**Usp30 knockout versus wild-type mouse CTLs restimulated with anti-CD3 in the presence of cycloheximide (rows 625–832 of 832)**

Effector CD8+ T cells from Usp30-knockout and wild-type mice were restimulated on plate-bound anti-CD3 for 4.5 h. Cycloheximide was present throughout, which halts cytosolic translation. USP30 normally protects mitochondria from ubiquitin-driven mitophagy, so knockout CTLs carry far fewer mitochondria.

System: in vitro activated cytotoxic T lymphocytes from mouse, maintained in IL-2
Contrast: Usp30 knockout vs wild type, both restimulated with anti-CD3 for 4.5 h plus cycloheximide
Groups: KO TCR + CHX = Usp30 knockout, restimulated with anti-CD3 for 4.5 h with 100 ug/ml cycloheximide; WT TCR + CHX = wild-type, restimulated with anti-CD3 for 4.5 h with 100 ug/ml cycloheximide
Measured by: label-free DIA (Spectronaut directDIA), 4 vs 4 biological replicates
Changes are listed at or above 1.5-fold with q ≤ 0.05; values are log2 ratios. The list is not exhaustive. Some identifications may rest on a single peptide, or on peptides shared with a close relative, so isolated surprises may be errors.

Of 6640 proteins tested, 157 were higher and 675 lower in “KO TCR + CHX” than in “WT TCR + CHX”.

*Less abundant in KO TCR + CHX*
Fundc1 | -1.2, q=0.006
Mdh2 | -1.2, q=7e-06
Scd2 | -1.2, q=0.01
Micu2 | -1.2, q=0.006
Ptgr3 | -1.2, q=8e-06
Vdac3 | -1.2, q=8e-05
Ctla4 | -1.2, q=0.008
Mfn2 | -1.2, q=1e-05
Polrmt | -1.2, q=0.001
Abcb8 | -1.2, q=0.01
Pam16 | -1.2, q=4e-05
Oxct1 | -1.2, q=1e-05
Pex16 | -1.2, q=0.0002
Hadh | -1.2, q=0.0005
Bak1 | -1.2, q=2e-05
Akap1 | -1.2, q=0.0003
Yars2 | -1.2, q=6e-05
Mthfd2 | -1.2, q=6e-06
Ifitm3 | -1.1, q=0.005
Tmem126a | -1.1, q=0.006
Hk2 | -1.1, q=2e-07
Aldh4a1 | -1.1, q=0.0002
Slc16a3 | -1.1, q=1e-05
Ifitm2 | -1.1, q=0.0005
Glrx5 | -1.1, q=0.006
Bcl2l13 | -1.1, q=0.003
Sdr39u1 | -1.1, q=2e-05
Ndufs2 | -1.1, q=1e-05
Tet2 | -1.1, q=0.006
Aifm2 | -1.1, q=0.0008
Dgke | -1.1, q=0.04
Hkdc1 | -1.1, q=0.0006
Gzma | -1.1, q=0.005
Vdac1 | -1.1, q=0.0002
Pisd | -1.1, q=0.04
Mboat2 | -1.1, q=0.01
Peds1 | -1.1, q=0.01
Bcat2 | -1.1, q=2e-05
Snx4 | -1.1, q=0.001
Zfpm1 | -1.1, q=0.01
Adam8 | -1.1, q=0.003
Sccpdh | -1.0, q=0.05
Ndufs4 | -1.0, q=0.002
Dld | -1.0, q=3e-06
Oxnad1 | -1.0, q=0.001
Ckb | -1.0, q=0.0004
TMEM229B | -1.0, q=0.0008
Gk | -1.0, q=0.0005
Idh1 | -1.0, q=7e-05
Hip1 | -1.0, q=2e-05
Exd2 | -1.0, q=0.03
Klhl25 | -1.0, q=0.0001
Sfr1 | -1.0, q=0.0002
Rbm12b2 | -1.0, q=0.03
Acot2 | -1.0, q=0.0004
Slamf7 | -1.0, q=0.0009
Acbd5 | -1.0, q=0.0007
Slc25a16 | -1.0, q=0.005
Fh | -1.0, q=4e-06
Eci2 | -1.0, q=0.03
Hibadh | -1.0, q=0.02
Prdx5 | -1.0, q=0.0005
Ugdh | -1.0, q=0.001
Daxx | -1.0, q=0.004
Pcca | -1.0, q=0.01
Nfu1 | -1.0, q=0.01
Ivns1abp | -1.0, q=0.0002
Armc1 | -1.0, q=0.001
Far1 | -1.0, q=0.002
Mvd | -1.0, q=0.0002
Kdm4b | -1.0, q=0.0006
Gfm1 | -1.0, q=0.0002
Rnaset2a/Rnaset2b | -0.9, q=0.03
Echdc1 | -0.9, q=0.0002
Ndrg2 | -0.9, q=0.02
Tinf2 | -0.9, q=0.0008
Appl2 | -0.9, q=0.0002
Aldoc | -0.9, q=0.02
Msmo1 | -0.9, q=0.002
Tstd3 | -0.9, q=0.02
Sdf4 | -0.9, q=0.002
Dguok | -0.9, q=0.0007
Acaa1a | -0.9, q=5e-05
Samd9l | -0.9, q=6e-05
Lpcat4 | -0.9, q=0.0002
Aco1 | -0.9, q=3e-06
Pwwp3a | -0.9, q=0.004
Kctd17 | -0.9, q=0.002
Ppa2 | -0.9, q=0.002
Cenpf | -0.9, q=0.02
Ndrg1 | -0.9, q=0.01
Mt1 | -0.9, q=0.0003
Fdps | -0.9, q=6e-05
Hadha | -0.9, q=5e-05
Gm2a | -0.9, q=0.002
Sbno2 | -0.9, q=0.002
Papola | -0.9, q=0.007
Fhl2 | -0.8, q=0.004
Pklr | -0.8, q=0.03
Zzef1 | -0.8, q=1e-05
Elp2 | -0.8, q=1e-05
Scp2 | -0.8, q=0.0008
Slc39a10 | -0.8, q=0.001
Pank3 | -0.8, q=0.02
Pear1 | -0.8, q=0.03
Mtch2 | -0.8, q=0.0003
Egln1 | -0.8, q=0.0001
Acat2 | -0.8, q=0.0004
Hspa9 | -0.8, q=0.002
Crip1 | -0.8, q=0.001
Sdcbp | -0.8, q=0.03
Metap2 | -0.8, q=0.01
Ccdc85c | -0.8, q=0.006
Isg20 | -0.8, q=0.0001
Pgs1 | -0.8, q=0.02
Acss2 | -0.8, q=0.02
Myadm | -0.8, q=0.02
Mafg | -0.8, q=0.002
Nsun7 | -0.8, q=0.002
Idi1 | -0.8, q=6e-05
Akr1c13 | -0.8, q=0.001
Zdhhc20 | -0.8, q=0.04
Sun1 | -0.8, q=0.0005
Efr3a | -0.8, q=0.0003
Rapgef6 | -0.8, q=0.003
Mtg1 | -0.8, q=0.02
Hacl1 | -0.8, q=0.01
Pmvk | -0.8, q=3e-05
Adam19 | -0.8, q=0.04
Ssna1 | -0.8, q=0.009
Pcbd2 | -0.8, q=0.0001
Gstk1 | -0.8, q=0.03
Cd3e | -0.8, q=0.007
Gzmb | -0.8, q=3e-05
Vsir | -0.7, q=0.01
Ldb1 | -0.7, q=0.002
Kdm3a | -0.7, q=6e-05
Cep55 | -0.7, q=0.02
Vwa8 | -0.7, q=0.002
Mroh1 | -0.7, q=0.04
Ltb4r | -0.7, q=0.0007
Pole2 | -0.7, q=0.0009
Sbno1 | -0.7, q=3e-05
Jak3 | -0.7, q=0.0007
Gem | -0.7, q=0.03
Itgb1bp1 | -0.7, q=0.03
Mtpap | -0.7, q=0.02
Ckmt1/Ckmt2 | -0.7, q=0.02
Hdac7 | -0.7, q=0.002
Tm6sf1 | -0.7, q=0.04
Mmut | -0.7, q=0.002
Lactb | -0.7, q=0.004
Gbe1 | -0.7, q=0.02
Bicd2 | -0.7, q=0.003
Cd3g | -0.7, q=0.0007
P4ha1 | -0.7, q=0.003
Ankrd52 | -0.7, q=0.02
Mcf2l | -0.7, q=0.009
Prdx3 | -0.7, q=0.0001
Des | -0.7, q=0.006
Itga6 | -0.7, q=0.003
Rnf13 | -0.7, q=0.03
Bsg | -0.7, q=7e-05
Sts | -0.7, q=0.002
Stxbp1 | -0.7, q=0.02
Prpf39 | -0.7, q=0.0002
Ripk2 | -0.7, q=0.009
Cip2a | -0.7, q=0.0007
Acot8 | -0.7, q=0.0003
Ripk3 | -0.7, q=7e-06
Gale | -0.7, q=0.05
Arrb1 | -0.7, q=0.02
Ddx31 | -0.7, q=0.0002
Tax1bp3 | -0.7, q=0.03
Rlf | -0.7, q=0.04
Eeig1 | -0.6, q=0.01
Spc25 | -0.6, q=0.003
Bcr | -0.6, q=0.04
Dbi | -0.6, q=0.0008
Ehhadh | -0.6, q=0.001
Wdr54 | -0.6, q=0.03
Degs1 | -0.6, q=0.002
Serpinb1a | -0.6, q=0.02
Lss | -0.6, q=0.02
Anxa2 | -0.6, q=0.002
Agps | -0.6, q=2e-05
Ccdc137 | -0.6, q=0.02
Kpna2 | -0.6, q=0.02
Mtmr6 | -0.6, q=0.0004
Tfrc | -0.6, q=0.004
Aamdc | -0.6, q=0.03
Pfkfb3 | -0.6, q=0.004
Dhcr7 | -0.6, q=0.03
Pole | -0.6, q=7e-05
Cd48 | -0.6, q=4e-05
Ppat | -0.6, q=0.0001
Ccdc61 | -0.6, q=0.03
Map1lc3b | -0.6, q=0.005
Naa38 | -0.6, q=0.02
Anxa1 | -0.6, q=0.001
Cyb5r4 | -0.6, q=0.009
Nipsnap2 | -0.6, q=0.02
Gnpat | -0.6, q=0.005
Rgs19 | -0.6, q=0.01
Ptpmt1 | -0.6, q=0.009
Fbh1 | -0.6, q=0.02
Max | -0.6, q=0.005
Pgghg | -0.6, q=0.03